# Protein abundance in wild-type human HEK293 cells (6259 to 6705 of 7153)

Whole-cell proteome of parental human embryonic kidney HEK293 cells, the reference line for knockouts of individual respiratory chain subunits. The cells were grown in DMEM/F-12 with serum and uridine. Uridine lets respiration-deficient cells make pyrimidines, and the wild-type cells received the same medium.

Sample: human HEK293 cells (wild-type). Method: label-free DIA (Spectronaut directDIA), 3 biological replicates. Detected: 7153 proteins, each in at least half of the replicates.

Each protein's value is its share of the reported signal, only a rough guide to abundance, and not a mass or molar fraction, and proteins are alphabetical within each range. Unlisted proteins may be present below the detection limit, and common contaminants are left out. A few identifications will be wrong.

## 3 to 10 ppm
Gene name,Accession,Protein name
ABAT,P80404,"4-aminobutyrate aminotransferase, mitochondrial"
ABCD1,P33897,ATP-binding cassette sub-family D member 1
ABCG2,Q9UNQ0,Broad substrate specificity ATP-binding cassette transporter ABCG2
ABHD6,Q9BV23,Monoacylglycerol lipase ABHD6
ABL1,P00519,Tyrosine-protein kinase ABL1
ACD,Q96AP0,Adrenocortical dysplasia protein homolog
ACSS2,Q9NR19,"Acetyl-coenzyme A synthetase, cytoplasmic"
ACTN2,P35609,Alpha-actinin-2
ACTR8,Q9H981,Actin-related protein 8
ADAM22,Q9P0K1,Disintegrin and metalloproteinase domain-containing protein 22
ADCY3,O60266,Adenylate cyclase type 3
ADNP2,Q6IQ32,Activity-dependent neuroprotector homeobox protein 2
AFG1L,Q8WV93,AFG1-like ATPase
AFTPH,Q6ULP2,Aftiphilin
ALAD,P13716,Delta-aminolevulinic acid dehydratase
ALKBH3,Q96Q83,Alpha-ketoglutarate-dependent dioxygenase alkB homolog 3
AMOTL1,Q8IY63,Angiomotin-like protein 1
ANKMY2,Q8IV38,Ankyrin repeat and MYND domain-containing protein 2
ANKRD16,Q6P6B7,Ankyrin repeat domain-containing protein 16
ANKRD39,Q53RE8,Ankyrin repeat domain-containing protein 39
ARHGAP44,Q17R89,Rho GTPase-activating protein 44
ARHGAP5,Q13017,Rho GTPase-activating protein 5
ARHGEF11,O15085,Rho guanine nucleotide exchange factor 11
ARL13B,Q3SXY8,ADP-ribosylation factor-like protein 13B
ARNT,P27540,Aryl hydrocarbon receptor nuclear translocator
ART3,Q13508,Ecto-ADP-ribosyltransferase 3
AS3MT,Q9HBK9,Arsenite methyltransferase
ASAP1,Q9ULH1,"Arf-GAP with SH3 domain, ANK repeat and PH domain-containing protein 1"
ASAP2,O43150,"Arf-GAP with SH3 domain, ANK repeat and PH domain-containing protein 2"
ASL,P04424,Argininosuccinate lyase
ATF6,P18850,Cyclic AMP-dependent transcription factor ATF-6 alpha
ATF6B,Q99941,Cyclic AMP-dependent transcription factor ATF-6 beta
ATG4C,Q96DT6,Cysteine protease ATG4C
B4GALT3,O60512,"Beta-1,4-galactosyltransferase 3"
BANP,Q8N9N5,Protein BANP
BAP1,Q92560,Ubiquitin carboxyl-terminal hydrolase BAP1
BBX,Q8WY36,HMG box transcription factor BBX
BCL11B,Q9C0K0,B-cell lymphoma/leukemia 11B
BICRA,Q9NZM4,BRD4-interacting chromatin-remodeling complex-associated protein
BLTP2,Q14667,Bridge-like lipid transfer protein family member 2
BMPR1A,P36894,Bone morphogenetic protein receptor type-1A
BMPR2,Q13873,Bone morphogenetic protein receptor type-2
BRIP1,Q9BX63,Fanconi anemia group J protein
BSCL2,Q96G97,Seipin
BTG3,Q14201,Protein BTG3
BUB1,O43683,Mitotic checkpoint serine/threonine-protein kinase BUB1
C15orf39,Q6ZRI6,Uncharacterized protein C15orf39
C6orf89,Q6UWU4,Bombesin receptor-activated protein C6orf89
CACHD1,Q5VU97,VWFA and cache domain-containing protein 1
CALCOCO1,Q9P1Z2,Calcium-binding and coiled-coil domain-containing protein 1
CAMK4,Q16566,Calcium/calmodulin-dependent protein kinase type IV
CARD8,Q9Y2G2,Caspase recruitment domain-containing protein 8
CASKIN2,Q8WXE0,Caskin-2
CASP6,P55212,Caspase-6
CC2D1B,Q5T0F9,Coiled-coil and C2 domain-containing protein 1B
CCDC106,Q9BWC9,Coiled-coil domain-containing protein 106
CCDC138,Q96M89,Coiled-coil domain-containing protein 138
CCDC186,Q7Z3E2,Coiled-coil domain-containing protein 186
CCDC28A,Q8IWP9,Coiled-coil domain-containing protein 28A
CCDC28B,Q9BUN5,Coiled-coil domain-containing protein 28B
CCDC61,Q9Y6R9,Centrosomal protein CCDC61
CCNDBP1,O95273,Cyclin-D1-binding protein 1
CCNL1,Q9UK58,Cyclin-L1
CDC7,O00311,Cell division cycle 7-related protein kinase
CDH7,Q9ULB5,Cadherin-7
CDIN1,Q9Y2V0,CDAN1-interacting nuclease 1
CDT1,Q9H211,DNA replication factor Cdt1
CECR2,Q9BXF3,Chromatin remodeling regulator CECR2
CELSR2,Q9HCU4,Cadherin EGF LAG seven-pass G-type receptor 2
CENPO,Q9BU64,Centromere protein O
CENPT,Q96BT3,Centromere protein T
CEP250,Q9BV73,Centrosome-associated protein CEP250
CEP78,Q5JTW2,Centrosomal protein of 78 kDa
CFAP410,O43822,Cilia- and flagella-associated protein 410
CFAP74,Q9C0B2,Cilia- and flagella-associated protein 74
CGREF1,Q99674,Cell growth regulator with EF hand domain protein 1
CHD6,Q8TD26,Chromodomain-helicase-DNA-binding protein 6
CHRNA5,P30532,Neuronal acetylcholine receptor subunit alpha-5
CHST14,Q8NCH0,Carbohydrate sulfotransferase 14
CHSY3,Q70JA7,Chondroitin sulfate synthase 3
CIB1,Q99828,Calcium and integrin-binding protein 1
CKAP2L,Q8IYA6,Cytoskeleton-associated protein 2-like
CLDN1,O95832,Claudin-1
CMTM4,Q8IZR5,CKLF-like MARVEL transmembrane domain-containing protein 4
CMTM7,Q96FZ5,CKLF-like MARVEL transmembrane domain-containing protein 7
CNTNAP1,P78357,Contactin-associated protein 1
COL12A1,Q99715,Collagen alpha-1(XII) chain
COL6A2,P12110,Collagen alpha-2(VI) chain
COQ10B,Q9H8M1,"Coenzyme Q-binding protein COQ10 homolog B, mitochondrial"
COX18,Q8N8Q8,"Cytochrome c oxidase assembly protein COX18, mitochondrial"
CPM,P14384,Carboxypeptidase M
CPNE7,Q9UBL6,Copine-7
CTBS,Q01459,Di-N-acetylchitobiase
DCBLD2,Q96PD2,"Discoidin, CUB and LCCL domain-containing protein 2"
DCDC2,Q9UHG0,Doublecortin domain-containing protein 2
DDR1,Q08345,Epithelial discoidin domain-containing receptor 1
DEAF1,O75398,Deformed epidermal autoregulatory factor 1 homolog
DEF8,Q6ZN54,Differentially expressed in FDCP 8 homolog
DENND11,A4D1U4,DENN domain-containing protein 11
DENND4B,O75064,DENN domain-containing protein 4B
DGAT1,O75907,Diacylglycerol O-acyltransferase 1
DGLUCY,Q7Z3D6,"D-glutamate cyclase, mitochondrial"
DHRSX,Q8N5I4,Polyprenol dehydrogenase
DLGAP4,Q9Y2H0,Disks large-associated protein 4
DMWD,Q09019,Dystrophia myotonica WD repeat-containing protein
DNAAF2,Q9NVR5,Protein kintoun
DNAJC14,Q6Y2X3,DnaJ homolog subfamily C member 14
DNAJC6,O75061,Auxilin
DNMT3B,Q9UBC3,DNA (cytosine-5)-methyltransferase 3B
DOCK9,Q9BZ29,Dedicator of cytokinesis protein 9
DPH6,Q7L8W6,Diphthine--ammonia ligase
DSE,Q9UL01,Dermatan-sulfate epimerase
DUSP14,O95147,Dual specificity protein phosphatase 14
DUSP9,Q99956,Dual specificity protein phosphatase 9
DXO,O77932,Decapping and exoribonuclease protein
DYNC2H1,Q8NCM8,Cytoplasmic dynein 2 heavy chain 1
E2F6,O75461,Transcription factor E2F6
EAF1,Q96JC9,ELL-associated factor 1
ECT2,Q9H8V3,Protein ECT2
EEPD1,Q7L9B9,Endonuclease/exonuclease/phosphatase family domain-containing protein 1
EGFLAM,Q63HQ2,Pikachurin
EIF2AK4,Q9P2K8,eIF-2-alpha kinase GCN2
ELP4,Q96EB1,Elongator complex protein 4
ELP6,Q0PNE2,Elongator complex protein 6
ENOSF1,Q7L5Y1,Mitochondrial enolase superfamily member 1
EOLA1/EOLA2,Q8TE69,Protein EOLA1
EPHX4,Q8IUS5,Epoxide hydrolase 4
ERICH1,Q86X53,Glutamate-rich protein 1
ESCO1,Q5FWF5,N-acetyltransferase ESCO1
ESRP1,Q6NXG1,Epithelial splicing regulatory protein 1
EXT1,Q16394,Exostosin-1
EXTL3,O43909,Exostosin-like 3
FAM3A,P98173,Protein FAM3A
FAM76A,Q8TAV0,Protein FAM76A
FAM76B,Q5HYJ3,Protein FAM76B
FAM83D,Q9H4H8,Protein FAM83D
FAM83G,A6ND36,Protein FAM83G
FANCG,O15287,Fanconi anemia group G protein
FBXO21,O94952,F-box only protein 21
FBXO38,Q6PIJ6,F-box only protein 38
FBXO5,Q9UKT4,F-box only protein 5
FEZ2,Q9UHY8,Fasciculation and elongation protein zeta-2
FGFR2,P21802,Fibroblast growth factor receptor 2
FLRT3,Q9NZU0,Leucine-rich repeat transmembrane protein FLRT3
FOXJ3,Q9UPW0,Forkhead box protein J3
FUNDC1,Q8IVP5,FUN14 domain-containing protein 1
GATA3,P23771,Trans-acting T-cell-specific transcription factor GATA-3
GATA4,P43694,Transcription factor GATA-4
GATAD1,Q8WUU5,GATA zinc finger domain-containing protein 1
GATM,P50440,"Glycine amidinotransferase, mitochondrial"
GCHFR,P30047,GTP cyclohydrolase 1 feedback regulatory protein
GPAT3,Q53EU6,Glycerol-3-phosphate acyltransferase 3
GPRC5B,Q9NZH0,G-protein coupled receptor family C group 5 member B
HAUS3,Q68CZ6,HAUS augmin-like complex subunit 3
HAUS7,Q99871,HAUS augmin-like complex subunit 7
HDAC7,Q8WUI4,Histone deacetylase 7
HDAC8,Q9BY41,Histone deacetylase 8
HECA,Q9UBI9,Headcase protein homolog
HID1,Q8IV36,Protein HID1
HMBOX1,Q6NT76,Homeobox-containing protein 1
HMG20B,Q9P0W2,SWI/SNF-related matrix-associated actin-dependent regulator of chromatin subfamily E member 1-related
HOOK2,Q96ED9,Protein Hook homolog 2
HOXA5,P20719,Homeobox protein Hox-A5
HSPB1,P04792,Heat shock protein beta-1
HYI,Q5T013,Putative hydroxypyruvate isomerase
ICOSLG,O75144,ICOS ligand
IFI30,P13284,Gamma-interferon-inducible lysosomal thiol reductase
IFT22,Q9H7X7,Intraflagellar transport protein 22 homolog
IKBKB,O14920,Inhibitor of nuclear factor kappa-B kinase subunit beta
ING1,Q9UK53,Inhibitor of growth protein 1
IP6K1,Q92551,Inositol hexakisphosphate kinase 1
IRS2,Q9Y4H2,Insulin receptor substrate 2
ITGA7,Q13683,Integrin alpha-7
ITGB3BP,Q13352,Centromere protein R
ITPKA,P23677,Inositol-trisphosphate 3-kinase A
JADE1,Q6IE81,Protein Jade-1
JCAD,Q9P266,Junctional cadherin 5-associated protein
JMJD4,Q9H9V9,2-oxoglutarate and iron-dependent oxygenase JMJD4
KAT6A,Q92794,Histone acetyltransferase KAT6A
KCMF1,Q9P0J7,E3 ubiquitin-protein ligase KCMF1
KDELR1,P24390,ER lumen protein-retaining receptor 1
KDM8,Q8N371,Bifunctional peptidase and arginyl-hydroxylase JMJD5
KHDC4,Q7Z7F0,KH homology domain-containing protein 4
KIF13A,Q9H1H9,Kinesin-like protein KIF13A
KIF18A,Q8NI77,Kinesin-like protein KIF18A
KSR1,Q8IVT5,Kinase suppressor of Ras 1
LCOR,Q96JN0,Ligand-dependent corepressor
LEF1,Q9UJU2,Lymphoid enhancer-binding factor 1
LEPR,P48357,Leptin receptor
LETMD1,Q6P1Q0,LETM1 domain-containing protein 1
LGR4,Q9BXB1,Leucine-rich repeat-containing G-protein coupled receptor 4
LHPP,Q9H008,Phospholysine phosphohistidine inorganic pyrophosphate phosphatase
LIMCH1,Q9UPQ0,LIM and calponin homology domains-containing protein 1
LINGO1,Q96FE5,Leucine-rich repeat and immunoglobulin-like domain-containing nogo receptor-interacting protein 1
LLGL2,Q6P1M3,LLGL scribble cell polarity complex component 2
LRATD2,Q96KN1,Protein LRATD2
LRP5,O75197,Low-density lipoprotein receptor-related protein 5
LRP6,O75581,Low-density lipoprotein receptor-related protein 6
LYSMD2,Q8IV50,LysM and putative peptidoglycan-binding domain-containing protein 2
MAFG,O15525,Transcription factor MafG
MAN2B2,Q9Y2E5,Epididymis-specific alpha-mannosidase
MANBAL,Q9NQG1,Protein MANBAL
MAP2K5,Q13163,Dual specificity mitogen-activated protein kinase kinase 5
MAP4K3,Q8IVH8,Mitogen-activated protein kinase kinase kinase kinase 3
MAP9,Q49MG5,Microtubule-associated protein 9
MASTL,Q96GX5,Serine/threonine-protein kinase greatwall
MB21D2,Q8IYB1,Nucleotidyltransferase MB21D2
MBP,P02686,Myelin basic protein
MCC,P23508,Colorectal mutant cancer protein
MCTP2,Q6DN12,Multiple C2 and transmembrane domain-containing protein 2
MED28,Q9H204,Mediator of RNA polymerase II transcription subunit 28
MEIS1,O00470,Homeobox protein Meis1
METTL26,Q96S19,Methyltransferase-like 26
METTL8,Q9H825,"tRNA N(3)-cytidine methyltransferase METTL8, mitochondrial"
MFSD6,Q6ZSS7,Major facilitator superfamily domain-containing protein 6
MLLT10,P55197,Protein AF-10
MMS22L,Q6ZRQ5,Protein MMS22-like
MOCS1,Q9NZB8,Molybdenum cofactor biosynthesis protein 1
MORC4,Q8TE76,MORC family CW-type zinc finger protein 4
MPC1,Q9Y5U8,Mitochondrial pyruvate carrier 1
MPLKIP,Q8TAP9,M-phase-specific PLK1-interacting protein
MRTFA,Q969V6,Myocardin-related transcription factor A
MT-CO3,P00414,Cytochrome c oxidase subunit 3
MTCL1,Q9Y4B5,Microtubule cross-linking factor 1
MTCL2,O94964,Microtubule cross-linking factor 2
MTHFSD,Q2M296,Methenyltetrahydrofolate synthase domain-containing protein
MTMR3,Q13615,"Phosphatidylinositol-3,5-bisphosphate 3-phosphatase MTMR3"
MTMR4,Q9NYA4,"Phosphatidylinositol-3,5-bisphosphate 3-phosphatase MTMR4"
MTRF1,O75570,"Peptide chain release factor 1, mitochondrial"
MTRR,Q9UBK8,Methionine synthase reductase
MTURN,Q8N3F0,Maturin
MYO9A,B2RTY4,Unconventional myosin-IXa
NAB1,Q13506,NGFI-A-binding protein 1
NADK,O95544,NAD kinase
NADSYN1,Q6IA69,Glutamine-dependent NAD(+) synthetase
NBEAL2,Q6ZNJ1,Neurobeachin-like protein 2
NCOA1,Q15788,Nuclear receptor coactivator 1
NCOA4,Q13772,Nuclear receptor coactivator 4
NEK1,Q96PY6,Serine/threonine-protein kinase Nek1
NES,P48681,Nestin
NETO2,Q8NC67,Neuropilin and tolloid-like protein 2
NEURL4,Q96JN8,Neuralized-like protein 4
NGLY1,Q96IV0,Peptide-N(4)-(N-acetyl-beta-glucosaminyl)asparagine amidase
NIPA1,Q7RTP0,Magnesium transporter NIPA1
NKTR,P30414,NK-tumor recognition protein
NMNAT1,Q9HAN9,Nicotinamide/nicotinic acid mononucleotide adenylyltransferase 1
NOS1AP,O75052,Carboxyl-terminal PDZ ligand of neuronal nitric oxide synthase protein
NPRL3,Q12980,GATOR1 complex protein NPRL3
NR2C1,P13056,Nuclear receptor subfamily 2 group C member 1
NTN1,O95631,Netrin-1
ORMDL2,Q53FV1,ORM1-like protein 2
OTUD7B,Q6GQQ9,OTU domain-containing protein 7B
OXLD1,Q5BKU9,Oxidoreductase-like domain-containing protein 1
PAN2,Q504Q3,PAN2-PAN3 deadenylation complex catalytic subunit PAN2
PAPOLG,Q9BWT3,Poly(A) polymerase gamma
PARP16,Q8N5Y8,Protein mono-ADP-ribosyltransferase PARP16
PCNX3,Q9H6A9,Pecanex-like protein 3
PDCD7,Q8N8D1,Programmed cell death protein 7
PDE8A,O60658,"High affinity cAMP-specific and IBMX-insensitive 3',5'-cyclic phosphodiesterase 8A"
PDP2,Q9P2J9,"[Pyruvate dehydrogenase [acetyl-transferring]]-phosphatase 2, mitochondrial"
PEAK1,Q9H792,Inactive tyrosine-protein kinase PEAK1
PHLDB3,Q6NSJ2,Pleckstrin homology-like domain family B member 3
PHLPP1,O60346,PH domain leucine-rich repeat-containing protein phosphatase 1
PHYH,O14832,"Phytanoyl-CoA dioxygenase, peroxisomal"
PIK3CB,P42338,"Phosphatidylinositol 4,5-bisphosphate 3-kinase catalytic subunit beta isoform"
PIMREG,Q9BSJ6,Protein PIMREG
PJA2,O43164,E3 ubiquitin-protein ligase Praja-2
PKIB,Q9C010,cAMP-dependent protein kinase inhibitor beta
PMS2,P54278,Mismatch repair endonuclease PMS2
POLR2M,P0CAP2,DNA-directed RNA polymerase II subunit GRINL1A
POT1,Q9NUX5,Protection of telomeres protein 1
PPCDC,Q96CD2,Phosphopantothenoylcysteine decarboxylase
PPP1R18,Q6NYC8,Phostensin
PPP1R21,Q6ZMI0,Protein phosphatase 1 regulatory subunit 21
PPP4R2,Q9NY27,Serine/threonine-protein phosphatase 4 regulatory subunit 2
PRDM10,Q9NQV6,PR domain zinc finger protein 10
PRKAB2,O43741,5'-AMP-activated protein kinase subunit beta-2
PRKACA,P17612,cAMP-dependent protein kinase catalytic subunit alpha
PRKAR1B,P31321,cAMP-dependent protein kinase type I-beta regulatory subunit
PRMT6,Q96LA8,Protein arginine N-methyltransferase 6
PROSER1,Q86XN7,Proline and serine-rich protein 1
PRR11,Q96HE9,Proline-rich protein 11
PRR36,Q9H6K5,Proline-rich protein 36
PTPN12,Q05209,Tyrosine-protein phosphatase non-receptor type 12
PTPN6,P29350,Tyrosine-protein phosphatase non-receptor type 6
PTPRJ,Q12913,Receptor-type tyrosine-protein phosphatase eta
PTPRM,P28827,Receptor-type tyrosine-protein phosphatase mu
PWWP2A,Q96N64,PWWP domain-containing protein 2A
PYGO2,Q9BRQ0,Pygopus homolog 2
QSER1,Q2KHR3,Glutamine and serine-rich protein 1
R3HCC1,Q9Y3T6,R3H and coiled-coil domain-containing protein 1
RAB11FIP2,Q7L804,Rab11 family-interacting protein 2
RAB3IP,Q96QF0,Rab-3A-interacting protein
RALGAPA2,Q2PPJ7,Ral GTPase-activating protein subunit alpha-2
RASSF2,P50749,Ras association domain-containing protein 2
RASSF8,Q8NHQ8,Ras association domain-containing protein 8
RBCK1,Q9BYM8,RanBP-type and C3HC4-type zinc finger-containing protein 1
RBPMS2,Q6ZRY4,RNA-binding protein with multiple splicing 2
RETREG1,Q9H6L5,Reticulophagy regulator 1
RGL2,O15211,Ral guanine nucleotide dissociation stimulator-like 2
RIPK1,Q13546,Receptor-interacting serine/threonine-protein kinase 1
RLIM,Q9NVW2,E3 ubiquitin-protein ligase RLIM
RNF10,Q8N5U6,E3 ubiquitin-protein ligase RNF10
RNF123,Q5XPI4,E3 ubiquitin-protein ligase RNF123
RPAP2,Q8IXW5,Putative RNA polymerase II subunit B1 CTD phosphatase RPAP2
RSBN1L,Q6PCB5,Lysine-specific demethylase RSBN1L
RSPRY1,Q96DX4,RING finger and SPRY domain-containing protein 1
RUFY2,Q8WXA3,RUN and FYVE domain-containing protein 2
SALL3,Q9BXA9,Sal-like protein 3
SAMD11,Q96NU1,Sterile alpha motif domain-containing protein 11
SCAI,Q8N9R8,Protein SCAI
SCMH1,Q96GD3,Polycomb protein SCMH1
SCML1,Q9UN30,Sex comb on midleg-like protein 1
SDHAF3,Q9NRP4,"Succinate dehydrogenase assembly factor 3, mitochondrial"
SDK2,Q58EX2,Protein sidekick-2
SECISBP2,Q96T21,Selenocysteine insertion sequence-binding protein 2
SENP2,Q9HC62,Sentrin-specific protease 2
SENP6,Q9GZR1,Sentrin-specific protease 6
SEPTIN3,Q9UH03,Neuronal-specific septin-3
SERAC1,Q96JX3,Protein SERAC1
SERPINE2,P07093,Glia-derived nexin
SETMAR,Q53H47,Histone-lysine N-methyltransferase SETMAR
SEZ6L2,Q6UXD5,Seizure 6-like protein 2
SGCE,O43556,Epsilon-sarcoglycan
SGO1,Q5FBB7,Shugoshin 1
SGO2,Q562F6,Shugoshin 2
SH2D4A,Q9H788,SH2 domain-containing protein 4A
SH3D19,Q5HYK7,SH3 domain-containing protein 19
SHQ1,Q6PI26,Protein SHQ1 homolog
SIPA1L1,O43166,Signal-induced proliferation-associated 1-like protein 1
SIX4,Q9UIU6,Homeobox protein SIX4
SKA1,Q96BD8,SKA complex subunit 1
SLC1A1,P43005,Excitatory amino acid transporter 3
SLC25A28,Q96A46,Mitoferrin-2
SLC2A3,P11169,"Solute carrier family 2, facilitated glucose transporter member 3"
SLC35F2,Q8IXU6,Solute carrier family 35 member F2
SLC39A7,Q92504,Zinc transporter SLC39A7
SLC6A6,P31641,Sodium- and chloride-dependent taurine transporter
SLC9A7,Q96T83,Sodium/hydrogen exchanger 7
SMARCAD1,Q9H4L7,SWI/SNF-related matrix-associated actin-dependent regulator of chromatin subfamily A containing DEAD/H box 1
SMCR8,Q8TEV9,Guanine nucleotide exchange protein SMCR8
SMG5,Q9UPR3,Nonsense-mediated mRNA decay factor SMG5
SMYD5,Q6GMV2,Protein-lysine N-trimethyltransferase SMYD5
SNX14,Q9Y5W7,Sorting nexin-14
SNX24,Q9Y343,Sorting nexin-24
SORBS1,Q9BX66,Sorbin and SH3 domain-containing protein 1
SPATA20,Q8TB22,Spermatogenesis-associated protein 20
SPATS2L,Q9NUQ6,SPATS2-like protein
SPICE1,Q8N0Z3,Spindle and centriole-associated protein 1
SPPL2B,Q8TCT7,Signal peptide peptidase-like 2B
SSX2IP,Q9Y2D8,Afadin- and alpha-actinin-binding protein
ST7L,Q8TDW4,Suppressor of tumorigenicity 7 protein-like
STAT2,P52630,Signal transducer and activator of transcription 2
STK10,O94804,Serine/threonine-protein kinase 10
SUV39H1,O43463,Histone-lysine N-methyltransferase SUV39H1
SYK,P43405,Tyrosine-protein kinase SYK
SYNJ1,O43426,Synaptojanin-1
TBC1D22A,Q8WUA7,TBC1 domain family member 22A
TCTN2,Q96GX1,Tectonic-2
TDRP,Q86YL5,Testis development-related protein
TEAD3,Q99594,Transcriptional enhancer factor TEF-5
TENM3,Q9P273,Teneurin-3
TENT2,Q6PIY7,Poly(A) RNA polymerase GLD2
TEX2,Q8IWB9,Testis-expressed protein 2
TFE3,P19532,Transcription factor E3
TGFB1,P01137,Transforming growth factor beta-1 proprotein
TGFBRAP1,Q8WUH2,Transforming growth factor-beta receptor-associated protein 1
THADA,Q6YHU6,tRNA (32-2'-O)-methyltransferase regulator THADA
TIMM10B,Q9Y5J6,Mitochondrial import inner membrane translocase subunit Tim10 B
TLK1,Q9UKI8,Serine/threonine-protein kinase tousled-like 1
TM7SF2,O76062,Delta(14)-sterol reductase TM7SF2
TMBIM1,Q969X1,Protein lifeguard 3
TMCC3,Q9ULS5,Transmembrane and coiled-coil domain protein 3
TMED3,Q9Y3Q3,Transmembrane emp24 domain-containing protein 3
TMEM102,Q8N9M5,Transmembrane protein 102
TMEM120A,Q9BXJ8,Transmembrane protein 120A
TMEM164,Q5U3C3,Transmembrane protein 164
TMEM168,Q9H0V1,Transmembrane protein 168
TMEM222,Q9H0R3,Transmembrane protein 222
TMEM87B,Q96K49,Transmembrane protein 87B
TMT1B,Q6UX53,Thiol S-methyltransferase TMT1B
TNFAIP8,O95379,Tumor necrosis factor alpha-induced protein 8
TNRC18,O15417,Trinucleotide repeat-containing gene 18 protein
TOP3B,O95985,DNA topoisomerase 3-beta-1
TPGS1,Q6ZTW0,Tubulin polyglutamylase complex subunit 1
TPRN,Q4KMQ1,Taperin
TRADD,Q15628,Tumor necrosis factor receptor type 1-associated DEATH domain protein
TRAF7,Q6Q0C0,E3 ubiquitin-protein ligase TRAF7
TRAPPC9,Q96Q05,Trafficking protein particle complex subunit 9
TRIM21,P19474,E3 ubiquitin-protein ligase TRIM21
TTC14,Q96N46,Tetratricopeptide repeat protein 14
TTC17,Q96AE7,Tetratricopeptide repeat protein 17
TTC28,Q96AY4,Tetratricopeptide repeat protein 28
TTC39A,Q5SRH9,Tetratricopeptide repeat protein 39A
TTC7A,Q9ULT0,Tetratricopeptide repeat protein 7A
TTC7B,Q86TV6,Tetratricopeptide repeat protein 7B
TTL,Q8NG68,Tubulin--tyrosine ligase
TXNDC16,Q9P2K2,Thioredoxin domain-containing protein 16
TYRO3,Q06418,Tyrosine-protein kinase receptor TYRO3
TYW1,Q9NV66,S-adenosyl-L-methionine-dependent tRNA 4-demethylwyosine synthase TYW1
UBN2,Q6ZU65,Ubinuclein-2
UBR3,Q6ZT12,E3 ubiquitin-protein ligase UBR3
UBXN8,O00124,UBX domain-containing protein 8
UEVLD,Q8IX04,Ubiquitin-conjugating enzyme E2 variant 3
UHRF2,Q96PU4,E3 ubiquitin-protein ligase UHRF2
UNC93B1,Q9H1C4,Protein unc-93 homolog B1
URGCP,Q8TCY9,Up-regulator of cell proliferation
USP1,O94782,Ubiquitin carboxyl-terminal hydrolase 1
USP3,Q9Y6I4,Ubiquitin carboxyl-terminal hydrolase 3
VEZT,Q9HBM0,Vezatin
VHL,P40337,von Hippel-Lindau disease tumor suppressor
VNN1,O95497,Pantetheinase
VPS39,Q96JC1,Vam6/Vps39-like protein
VPS50,Q96JG6,Syndetin
VPS8,Q8N3P4,Vacuolar protein sorting-associated protein 8 homolog
WDCP,Q9H6R7,WD repeat and coiled-coil-containing protein
WDR24,Q96S15,GATOR2 complex protein WDR24
WDR47,O94967,WD repeat-containing protein 47
WDR7,Q9Y4E6,WD repeat-containing protein 7
WDSUB1,Q8N9V3,"WD repeat, SAM and U-box domain-containing protein 1"
WDTC1,Q8N5D0,WD and tetratricopeptide repeats protein 1
WEE1,P30291,Wee1-like protein kinase
WIPF1,O43516,WAS/WASL-interacting protein family member 1
WRAP73,Q9P2S5,WD repeat-containing protein WRAP73
WWOX,Q9NZC7,WW domain-containing oxidoreductase
XPR1,Q9UBH6,Solute carrier family 53 member 1
XYLT2,Q9H1B5,Xylosyltransferase 2
YIF1A,O95070,Protein YIF1A
ZBED1,O96006,E3 SUMO-protein ligase ZBED1
ZBED4,O75132,Zinc finger BED domain-containing protein 4
ZBTB40,Q9NUA8,Zinc finger and BTB domain-containing protein 40
ZC2HC1A,Q96GY0,Zinc finger C2HC domain-containing protein 1A
ZC3H10,Q96K80,Zinc finger CCCH domain-containing protein 10
ZDHHC13,Q8IUH4,Palmitoyltransferase ZDHHC13
ZDHHC6,Q9H6R6,Palmitoyltransferase ZDHHC6
ZEB2,O60315,Zinc finger E-box-binding homeobox 2
ZFHX4,Q86UP3,Zinc finger homeobox protein 4
ZKSCAN4,Q969J2,Zinc finger protein with KRAB and SCAN domains 4
ZMAT5,Q9UDW3,Zinc finger matrin-type protein 5
ZNF146,Q15072,Zinc finger protein OZF
ZNF174,Q15697,Zinc finger protein 174
ZNF362,Q5T0B9,Zinc finger protein 362
ZNF48,Q96MX3,Zinc finger protein 48
ZNF529,Q6P280,Zinc finger protein 529
ZNF644,Q9H582,Zinc finger protein 644
ZSCAN18,Q8TBC5,Zinc finger and SCAN domain-containing protein 18
ZZZ3,Q8IYH5,ZZ-type zinc finger-containing protein 3